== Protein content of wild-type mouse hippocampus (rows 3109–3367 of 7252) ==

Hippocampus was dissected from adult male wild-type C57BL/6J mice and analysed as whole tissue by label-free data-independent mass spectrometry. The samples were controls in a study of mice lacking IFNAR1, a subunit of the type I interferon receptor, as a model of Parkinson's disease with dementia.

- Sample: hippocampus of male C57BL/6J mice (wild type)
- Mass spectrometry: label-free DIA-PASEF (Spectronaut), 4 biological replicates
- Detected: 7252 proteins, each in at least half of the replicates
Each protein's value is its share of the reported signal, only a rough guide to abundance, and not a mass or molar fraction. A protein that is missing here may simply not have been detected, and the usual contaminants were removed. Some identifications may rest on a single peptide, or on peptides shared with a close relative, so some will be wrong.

3109. Ube2e2 Ubiquitin-conjugating enzyme E2 E2 [Q91W82]: 34 ppm
3110. Cers1 Ceramide synthase 1 [P27545]: 34 ppm
3111. Rab8b Ras-related protein Rab-8B [P61028]: 34 ppm
3112. Fto Alpha-ketoglutarate-dependent dioxygenase FTO [Q8BGW1]: 34 ppm
3113. Dnajb11 DnaJ homolog subfamily B member 11 [Q99KV1]: 34 ppm
3114. Q8WUR0 Protein C19orf12 homolog: 34 ppm
3115. Pgs1 CDP-diacylglycerol--glycerol-3-phosphate 3-phosphatidyltransferase, mitochondrial [Q8BHF7]: 34 ppm
3116. Nqo2 Ribosyldihydronicotinamide dehydrogenase [quinone] [Q9JI75]: 34 ppm
3117. Nt5c3a Cytosolic 5'-nucleotidase 3A [Q9D020]: 34 ppm
3118. Pcdh9 Isoform of F8VPK8, Protocadherin 9 [A0A0A6YWY8]: 34 ppm
3119. Mid1 E3 ubiquitin-protein ligase Midline-1 [O70583]: 34 ppm
3120. Wdr24 GATOR2 complex protein WDR24 [Q8CFJ9]: 34 ppm
3121. Cic Protein capicua homolog [Q924A2]: 34 ppm
3122. Klhl12 Kelch-like protein 12 [Q8BZM0]: 34 ppm
3123. Tmem38a Trimeric intracellular cation channel type A [Q3TMP8]: 34 ppm
3124. Obscn Isoform of A2AAJ9, Obscurin [Z4YJE4]: 34 ppm
3125. FAM120A Constitutive coactivator of PPAR-gamma-like protein 1 [Q6A0A9]: 34 ppm
3126. Prrc2c Protein PRRC2C [Q3TLH4]: 34 ppm
3127. Btf3 Transcription factor BTF3 [Q64152]: 34 ppm
3128. Larp6 La-related protein 6 [Q8BN59]: 34 ppm
3129. Lysmd2 Isoform of Q9D7V2, LysM and putative peptidoglycan-binding domain-containing protein 2 [G3X915]: 34 ppm
3130. Washc2 WASH complex subunit 2 [Q6PGL7]: 34 ppm
3131. Mtmr9 Myotubularin-related protein 9 [Q9Z2D0]: 34 ppm
3132. Mrps10 Small ribosomal subunit protein uS10m [Q80ZK0]: 34 ppm
3133. Orai2 Protein orai-2 [Q8BH10]: 34 ppm
3134. Psmf1 Proteasome inhibitor PI31 subunit [Q8BHL8]: 34 ppm
3135. Arhgef9 Rho guanine nucleotide exchange factor 9 [Q3UTH8]: 34 ppm
3136. Top1 DNA topoisomerase 1 [Q04750]: 34 ppm
3137. Dmd Dystrophin [P11531]: 34 ppm
3138. Ptrhd1 Putative peptidyl-tRNA hydrolase PTRHD1 [D3Z4S3]: 34 ppm
3139. Sec61a2 Protein transport protein Sec61 subunit alpha isoform 2 [Q9JLR1]: 34 ppm
3140. Pcbd1 Pterin-4-alpha-carbinolamine dehydratase [P61458]: 34 ppm
3141. Pde4b Isoform of B1AWC9, Phosphodiesterase [Q8VBU5]: 34 ppm
3142. Shmt2 Serine hydroxymethyltransferase, mitochondrial [Q9CZN7]: 34 ppm
3143. Dpm1 Dolichol-phosphate mannosyltransferase subunit 1 [O70152]: 34 ppm
3144. Gtf3c4 General transcription factor 3C polypeptide 4 [Q8BMQ2]: 34 ppm
3145. Eif3m Eukaryotic translation initiation factor 3 subunit M [Q99JX4]: 33 ppm
3146. Pcbd2 Isoform of Q9CZL5, Pterin-4-alpha-carbinolamine dehydratase 2 [A0A0R4J1R7]: 33 ppm
3147. Man1a2 Mannosyl-oligosaccharide 1,2-alpha-mannosidase IB [P39098]: 33 ppm
3148. Nucb1 Nucleobindin-1 [Q02819]: 33 ppm
3149. Ttyh3 Protein tweety homolog 3 [Q6P5F7]: 33 ppm
3150. Ndel1 Nuclear distribution protein nudE-like 1 [Q9ERR1]: 33 ppm
3151. Elp2 Elongator complex protein 2 [Q91WG4]: 33 ppm
3152. Cmtr1 Cap-specific mRNA (nucleoside-2'-O-)-methyltransferase 1 [Q9DBC3]: 33 ppm
3153. Stxbp3 Syntaxin-binding protein 3 [Q60770]: 33 ppm
3154. Unc5c Netrin receptor UNC5C [O08747]: 33 ppm
3155. Nab2 NGFI-A-binding protein 2 [Q61127]: 33 ppm
3156. Tmem222 Transmembrane protein 222 [Q8BVA2]: 33 ppm
3157. Hnmt Histamine N-methyltransferase [Q91VF2]: 33 ppm
3158. Vps50 Syndetin [Q8CI71]: 33 ppm
3159. Ctbp2 C-terminal-binding protein 2 [P56546]: 33 ppm
3160. Cav1 Caveolin-1 [P49817]: 33 ppm
3161. Vkorc1 Vitamin K epoxide reductase complex subunit 1 [Q9CRC0]: 33 ppm, found in 3 of 4
3162. Nudcd1 NudC domain-containing protein 1 [Q6PIP5]: 33 ppm
3163. Eef1akmt2 EEF1A lysine methyltransferase 2 [Q9D853]: 33 ppm, found in 3 of 4
3164. Drg1 Developmentally-regulated GTP-binding protein 1 [P32233]: 33 ppm
3165. Phf5a PHD finger-like domain-containing protein 5A [P83870]: 33 ppm
3166. Micu3 Calcium uptake protein 3, mitochondrial [Q9CTY5]: 33 ppm
3167. Armt1 Damage-control phosphatase ARMT1 [A6H630]: 33 ppm
3168. Ptpn5 Tyrosine-protein phosphatase non-receptor type 5 [P54830]: 33 ppm
3169. Msn Moesin [P26041]: 33 ppm
3170. Clcn6 H(+)/Cl(-) exchange transporter 6 [O35454]: 33 ppm
3171. Eprs1 Bifunctional glutamate/proline--tRNA ligase [Q8CGC7]: 33 ppm
3172. Efl1 Elongation factor-like GTPase 1 [Q8C0D5]: 33 ppm
3173. Tbcel Tubulin-specific chaperone cofactor E-like protein [Q8C5W3]: 33 ppm
3174. Pkp4 Plakophilin-4 [Q68FH0]: 33 ppm
3175. Dnajc24 DnaJ homolog subfamily C member 24 [Q91ZF0]: 33 ppm
3176. Ighm Immunoglobulin heavy constant mu [P01872]: 33 ppm
3177. Acox1 Peroxisomal acyl-coenzyme A oxidase 1 [Q9R0H0]: 33 ppm
3178. Abhd11 sn-1-specific diacylglycerol lipase ABHD11 [Q8K4F5]: 33 ppm
3179. Rnf14 E3 ubiquitin-protein ligase RNF14 [Q9JI90]: 33 ppm
3180. Nova1 RNA-binding protein Nova-1 [Q9JKN6]: 33 ppm
3181. Fbl rRNA 2'-O-methyltransferase fibrillarin [P35550]: 33 ppm
3182. Ipo9 Importin-9 [Q91YE6]: 33 ppm
3183. Arl13b ADP-ribosylation factor-like protein 13B [Q640N2]: 33 ppm
3184. Dennd10 DENN domain-containing protein 10 [Q9D8N2]: 33 ppm
3185. Arhgef33 Rho guanine nucleotide exchange factor 33 [Q8BW86]: 33 ppm, found in 3 of 4
3186. Poldip2 Polymerase delta-interacting protein 2 [Q91VA6]: 33 ppm
3187. Mpp1 55 kDa erythrocyte membrane protein [P70290]: 33 ppm
3188. Arpp21 cAMP-regulated phosphoprotein 21 [Q9DCB4]: 33 ppm
3189. Nars2 Asparaginyl-tRNA synthetase [Q8BGV0]: 33 ppm
3190. Acin1 Apoptotic chromatin condensation inducer in the nucleus [Q9JIX8]: 33 ppm
3191. Slc7a10 Asc-type amino acid transporter 1 [P63115]: 33 ppm
3192. Arfgef3 Brefeldin A-inhibited guanine nucleotide-exchange protein 3 [Q3UGY8]: 33 ppm
3193. Akap10 A-kinase anchor protein 10, mitochondrial [O88845]: 33 ppm
3194. Setd7 Histone-lysine N-methyltransferase SETD7 [Q8VHL1]: 33 ppm
3195. Mt2 Metallothionein-2 [P02798]: 33 ppm
3196. Vipas39 Spermatogenesis-defective protein 39 homolog [Q8BGQ1]: 33 ppm
3197. Cfap300 Cilia- and flagella-associated protein 300 [Q8CC70]: 33 ppm
3198. Oxnad1 Oxidoreductase NAD-binding domain-containing protein 1 [Q8VE38]: 33 ppm
3199. Pdzd11 PDZ domain-containing protein 11 [Q9CZG9]: 33 ppm
3200. Arfip2 Arfaptin-2 [Q8K221]: 33 ppm
3201. Oxsr1 Serine/threonine-protein kinase OSR1 [Q6P9R2]: 33 ppm
3202. Sec23ip Isoform of Q6NZC7, SEC23-interacting protein [G3X928]: 33 ppm
3203. Igbp1 Immunoglobulin-binding protein 1 [Q61249]: 33 ppm
3204. Vcam1 Vascular cell adhesion protein 1 [P29533]: 33 ppm
3205. Golm2 Protein GOLM2 [Q6P2L7]: 33 ppm
3206. Lrfn4 Leucine-rich repeat and fibronectin type-III domain-containing protein 4 [Q80XU8]: 33 ppm
3207. Rabgap1 Rab GTPase-activating protein 1 [A2AWA9]: 33 ppm
3208. Srrm2 Serine/arginine repetitive matrix protein 2 [Q8BTI8]: 33 ppm
3209. Gabarap Gamma-aminobutyric acid receptor-associated protein [Q9DCD6]: 33 ppm
3210. Dpp7 Dipeptidyl peptidase 2 [Q9ET22]: 33 ppm
3211. Lrrc8a Volume-regulated anion channel subunit LRRC8A [Q80WG5]: 33 ppm
3212. Armc8 Isoform of Q9DBR3, Armadillo repeat containing 8, isoform CRA_b [G3X920]: 33 ppm
3213. Msi2 RNA-binding protein Musashi homolog 2 [Q920Q6]: 33 ppm
3214. Pym1 Partner of Y14 and mago [Q8CHP5]: 33 ppm
3215. Cep170 Centrosomal protein of 170 kDa [Q6A065]: 33 ppm
3216. Scaf8 SR-related and CTD-associated factor 8 [Q6DID3]: 33 ppm
3217. Fastkd2 FAST kinase domain-containing protein 2, mitochondrial [Q922E6]: 33 ppm
3218. Lemd3 Inner nuclear membrane protein Man1 [Q9WU40]: 33 ppm
3219. Tmem126b Complex I assembly factor TMEM126B, mitochondrial [Q9D1R1]: 33 ppm
3220. Efnb2 Ephrin-B2 [P52800]: 33 ppm
3221. Sphkap A-kinase anchor protein SPHKAP [Q6NSW3]: 33 ppm
3222. Pip4p1 Type 1 phosphatidylinositol 4,5-bisphosphate 4-phosphatase [Q3TWL2]: 33 ppm
3223. Ptpn23 Tyrosine-protein phosphatase non-receptor type 23 [Q6PB44]: 33 ppm
3224. Mpv17 Mitochondrial inner membrane protein Mpv17 [P19258]: 33 ppm
3225. Sqstm1 Sequestosome-1 [Q64337]: 33 ppm
3226. Ik Protein Red [Q9Z1M8]: 33 ppm
3227. Nrbp2 Nuclear receptor-binding protein 2 [Q91V36]: 33 ppm
3228. Scg5 Neuroendocrine protein 7B2 [P12961]: 32 ppm
3229. Braf Serine/threonine-protein kinase B-raf [P28028]: 32 ppm
3230. Rgs17 Regulator of G-protein signaling 17 [Q9QZB0]: 32 ppm
3231. Rab31 Ras-related protein Rab-31 [Q921E2]: 32 ppm
3232. Cdv3 Protein CDV3 [Q4VAA2]: 32 ppm
3233. Nelfcd Negative elongation factor D [Q922L6]: 32 ppm
3234. Otud7b OTU domain-containing protein 7B [B2RUR8]: 32 ppm
3235. Tspan9 Tetraspanin-9 [Q8BJU2]: 32 ppm
3236. Suclg2 Succinate--CoA ligase [GDP-forming] subunit beta, mitochondrial [Q9Z2I8]: 32 ppm
3237. Vps53 Vacuolar protein sorting-associated protein 53 homolog [Q8CCB4]: 32 ppm
3238. Ces1c Carboxylesterase 1C [P23953]: 32 ppm
3239. Itgb5 Integrin beta-5 [O70309]: 32 ppm
3240. Map7 Ensconsin [O88735]: 32 ppm
3241. Nop56 Nucleolar protein 56 [Q9D6Z1]: 32 ppm
3242. Romo1 Reactive oxygen species modulator 1 [P60603]: 32 ppm
3243. Tinagl1 Tubulointerstitial nephritis antigen-like [Q99JR5]: 32 ppm
3244. Wdr82 WD repeat-containing protein 82 [Q8BFQ4]: 32 ppm
3245. Crbn Protein cereblon [Q8C7D2]: 32 ppm
3246. Tagln Transgelin [P37804]: 32 ppm
3247. Rad23a UV excision repair protein RAD23 homolog A [P54726]: 32 ppm
3248. Pnn Pinin [O35691]: 32 ppm
3249. Pycr3 Pyrroline-5-carboxylate reductase 3 [Q9DCC4]: 32 ppm
3250. Ccdc92 Coiled-coil domain-containing protein 92 [Q8VDN4]: 32 ppm
3251. Tjp2 Tight junction protein 2 [Q9Z0U1]: 32 ppm
3252. Camk1 Calcium/calmodulin-dependent protein kinase type 1 [Q91YS8]: 32 ppm
3253. Ubap2l Ubiquitin-associated protein 2-like [Q80X50]: 32 ppm
3254. Dip2a Isoform of Q8BWT5, Disco-interacting protein 2 homolog A [D3Z7D3]: 32 ppm
3255. S1pr1 Sphingosine 1-phosphate receptor 1 [O08530]: 32 ppm
3256. Atpaf1 ATP synthase mitochondrial F1 complex assembly factor 1 [Q811I0]: 32 ppm
3257. Psme2 Proteasome activator complex subunit 2 [P97372]: 32 ppm
3258. Cpeb3 Isoform of Q7TN99, Cytoplasmic polyadenylation element-binding protein 3 [A0A0R4J102]: 32 ppm
3259. Cnpy3 Protein canopy homolog 3 [Q9DAU1]: 32 ppm
3260. Dis3l2 DIS3-like exonuclease 2 [Q8CI75]: 32 ppm
3261. Kcna4 Potassium voltage-gated channel subfamily A member 4 [Q61423]: 32 ppm
3262. Custos Protein CUSTOS [Q3UY34]: 32 ppm
3263. Cfh Complement factor H [P06909]: 32 ppm
3264. Lsm14b Protein LSM14 homolog B [Q8CGC4]: 32 ppm
3265. Lyrm4 LYR motif-containing protein 4 [Q8K215]: 32 ppm
3266. Serpinc1 Antithrombin-III [P32261]: 32 ppm
3267. Homer2 Homer protein homolog 2 [Q9QWW1]: 32 ppm
3268. Plekha5 Pleckstrin homology domain-containing, family A member 5 [E9Q6H8]: 32 ppm
3269. Nwd2 NACHT and WD repeat domain-containing protein 2 [Q6P5U7]: 32 ppm
3270. Flii Protein flightless-1 homolog [Q9JJ28]: 32 ppm
3271. Rab40c Ras-related protein Rab-40C [Q8VHQ4]: 32 ppm
3272. Lztfl1 Leucine zipper transcription factor-like protein 1 [Q9JHQ5]: 32 ppm
3273. Phkb Phosphorylase b kinase regulatory subunit beta [Q7TSH2]: 32 ppm
3274. Bcl2l1 Bcl-2-like protein 1 [Q64373]: 32 ppm
3275. Wnk2 Isoform of Q3UH66, Serine/threonine-protein kinase WNK2 [E0CYT1]: 32 ppm
3276. Ppm1g Protein phosphatase 1G [Q61074]: 32 ppm
3277. Cul5 Cullin-5 [Q9D5V5]: 32 ppm
3278. Arxes1/Arxes2 Adipocyte-related X-chromosome expressed sequence 1 [C0HK79]: 32 ppm
3279. Ctcf Transcriptional repressor CTCF [Q61164]: 32 ppm
3280. Rufy2 RUN and FYVE domain-containing protein 2 [Q8R4C2]: 32 ppm
3281. Gga3 ADP-ribosylation factor-binding protein GGA3 [Q8BMI3]: 32 ppm
3282. Pvr Poliovirus receptor [Q8K094]: 32 ppm
3283. Fez1 Fasciculation and elongation protein zeta-1 [Q8K0X8]: 32 ppm
3284. Fam177a1 Protein FAM177A1 [Q8BR63]: 32 ppm
3285. Mmgt1 ER membrane protein complex subunit 5 [Q8K273]: 32 ppm
3286. Kcnb2 Potassium voltage-gated channel subfamily B member 2 [A6H8H5]: 32 ppm
3287. Mocs2 Isoform of Q9Z223, Molybdopterin synthase sulfur carrier subunit [F6ZGI7]: 32 ppm, found in 3 of 4
3288. Ndufaf5 Arginine-hydroxylase NDUFAF5, mitochondrial [A2APY7]: 32 ppm
3289. Arhgap32 Rho GTPase-activating protein 32 [Q811P8]: 32 ppm
3290. Tspan3 Tetraspanin-3 [Q9QY33]: 32 ppm, found in 3 of 4
3291. Cbr3 Carbonyl reductase [NADPH] 3 [Q8K354]: 32 ppm
3292. Ap3m1 AP-3 complex subunit mu-1 [Q9JKC8]: 32 ppm
3293. Qki KH domain-containing RNA-binding protein QKI [Q9QYS9]: 32 ppm
3294. Zfyve1 Zinc finger FYVE domain-containing protein 1 [Q810J8]: 32 ppm
3295. Lactb2 Endoribonuclease LACTB2 [Q99KR3]: 32 ppm
3296. Naa25 N-alpha-acetyltransferase 25, NatB auxiliary subunit [Q8BWZ3]: 32 ppm
3297. Hspg2 Isoform of Q05793, Basement membrane-specific heparan sulfate proteoglycan core protein [E9PZ16]: 32 ppm
3298. Synrg Synergin gamma [Q5SV85]: 32 ppm
3299. Gabra2 Gamma-aminobutyric acid receptor subunit alpha-2 [P26048]: 32 ppm
3300. Rab30 Ras-related protein Rab-30 [Q923S9]: 32 ppm
3301. Serinc1 Serine incorporator 1 [Q9QZI8]: 32 ppm
3302. Ly6g6e Lymphocyte antigen 6G6e [Q8K1T6]: 32 ppm
3303. Mdga2 Isoform of P60755, MAM domain-containing glycosylphosphatidylinositol anchor protein 2 [B2RQF5]: 32 ppm
3304. Ctps1 CTP synthase 1 [P70698]: 32 ppm
3305. Ubxn6 UBX domain-containing protein 6 [Q99PL6]: 32 ppm
3306. Isg15 Ubiquitin-like protein ISG15 [Q64339]: 31 ppm
3307. Clip3 CAP-Gly domain-containing linker protein 3 [B9EHT4]: 31 ppm
3308. Dpm3 Dolichol-phosphate mannosyltransferase subunit 3 [Q9D1Q4]: 31 ppm
3309. Urm1 Ubiquitin-related modifier 1 [Q9D2P4]: 31 ppm
3310. Bcap29 B-cell receptor-associated protein 29 [Q61334]: 31 ppm
3311. Fam171a1 Family with sequence similarity 171, member A1 [A2ATK9]: 31 ppm
3312. Psme3 Proteasome activator complex subunit 3 [P61290]: 31 ppm
3313. Galt Galactose-1-phosphate uridylyltransferase [Q03249]: 31 ppm
3314. Slc27a1 Long-chain fatty acid transport protein 1 [Q60714]: 31 ppm
3315. Htatsf1 17S U2 SnRNP complex component HTATSF1 [Q8BGC0]: 31 ppm
3316. Dhx15 ATP-dependent RNA helicase DHX15 [O35286]: 31 ppm
3317. Mrrf Ribosome-recycling factor, mitochondrial [Q9D6S7]: 31 ppm
3318. Mcam Cell surface glycoprotein MUC18 [Q8R2Y2]: 31 ppm
3319. Ak2 Adenylate kinase 2, mitochondrial [Q9WTP6]: 31 ppm
3320. Tnfaip8 Tumor necrosis factor alpha-induced protein 8 [Q921Z5]: 31 ppm
3321. Dnajc3 DnaJ homolog subfamily C member 3 [Q91YW3]: 31 ppm
3322. Rasal2 Isoform of E9PW37, RAS protein activator-like 2 [D3YUS5]: 31 ppm
3323. Cacnb2 Voltage-dependent L-type calcium channel subunit beta-2 [Q8CC27]: 31 ppm
3324. Ppm1f Protein phosphatase 1F [Q8CGA0]: 31 ppm
3325. Ppp2r2b Serine/threonine-protein phosphatase 2A 55 kDa regulatory subunit B beta isoform [Q6ZWR4]: 31 ppm
3326. Lzic Protein LZIC [Q8K3C3]: 31 ppm
3327. Prkg2 Isoform of Q61410, cGMP-dependent protein kinase [E9QPH0]: 31 ppm
3328. Wdfy3 WD repeat and FYVE domain-containing protein 3 [Q6VNB8]: 31 ppm
3329. Nfia Nuclear factor 1 A-type [Q02780]: 31 ppm
3330. Epha5 Ephrin type-A receptor 5 [Q60629]: 31 ppm
3331. Fam120b Constitutive coactivator of peroxisome proliferator-activated receptor gamma [Q6RI63]: 31 ppm
3332. Ankfy1 Rabankyrin-5 [Q810B6]: 31 ppm
3333. Aimp2 Aminoacyl tRNA synthase complex-interacting multifunctional protein 2 [Q8R010]: 31 ppm
3334. Slc27a4 Long-chain fatty acid transport protein 4 [Q91VE0]: 31 ppm
3335. Nup205 Nucleoporin 205 [A0A0J9YUD5]: 31 ppm
3336. Chd4 Chromodomain-helicase-DNA-binding protein 4 [Q6PDQ2]: 31 ppm
3337. Osbpl8 Oxysterol-binding protein-related protein 8 [B9EJ86]: 31 ppm
3338. Rnase4 Ribonuclease 4 [Q9JJH1]: 31 ppm
3339. Hdac11 Histone deacetylase 11 [Q91WA3]: 31 ppm
3340. Col1a2 Collagen alpha-2(I) chain [Q01149]: 31 ppm
3341. Smpd1 Sphingomyelin phosphodiesterase [Q04519]: 31 ppm
3342. Nlgn4l Neuroligin 4-like [B0F2B4]: 31 ppm
3343. Arl2 ADP-ribosylation factor-like protein 2 [Q9D0J4]: 31 ppm
3344. Srp19 Isoform of Q9D7A6, Signal recognition particle 19 kDa protein [G5E8T3]: 31 ppm
3345. Map2k7 Dual specificity mitogen-activated protein kinase kinase 7 [Q8CE90]: 31 ppm
3346. Slc39a12 Zinc transporter ZIP12 [Q5FWH7]: 31 ppm
3347. Rab11fip2 Rab11 family-interacting protein 2 [G3XA57]: 31 ppm
3348. Cacna2d2 Voltage-dependent calcium channel subunit alpha-2/delta-2 [Q6PHS9]: 31 ppm
3349. Abcf3 ATP-binding cassette sub-family F member 3 [Q8K268]: 31 ppm
3350. Cx3cr1 CX3C chemokine receptor 1 [Q9Z0D9]: 31 ppm
3351. Eif2s2 Eukaryotic translation initiation factor 2 subunit 2 [Q99L45]: 31 ppm
3352. Yme1l1 ATP-dependent zinc metalloprotease YME1L1 [O88967]: 31 ppm
3353. Gcat 2-amino-3-ketobutyrate coenzyme A ligase, mitochondrial [O88986]: 31 ppm
3354. Rab3b Ras-related protein Rab-3B [Q9CZT8]: 31 ppm
3355. Fzd7 Frizzled-7 [Q61090]: 31 ppm
3356. Scn3b Sodium channel regulatory subunit beta-3 [Q8BHK2]: 31 ppm
3357. Cpt1a Carnitine O-palmitoyltransferase 1, liver isoform [P97742]: 31 ppm
3358. Slc39a10 Zinc transporter ZIP10 [Q6P5F6]: 31 ppm
3359. Itm2b Integral membrane protein 2B [O89051]: 31 ppm
3360. Osbpl2 Oxysterol-binding protein-related protein 2 [Q8BX94]: 31 ppm
3361. Sec63 Translocation protein SEC63 homolog [Q8VHE0]: 31 ppm
3362. Shmt1 Serine hydroxymethyltransferase, cytosolic [P50431]: 31 ppm
3363. Fam3c Protein FAM3C [Q91VU0]: 31 ppm
3364. Ntng2 Netrin-G2 [Q8R4F1]: 31 ppm
3365. Tmbim1 Protein lifeguard 3 [Q8BJZ3]: 31 ppm
3366. Ppp3cc Serine/threonine-protein phosphatase 2B catalytic subunit gamma isoform [P48455]: 31 ppm
3367. Cdc40 Pre-mRNA-processing factor 17 [Q9DC48]: 31 ppm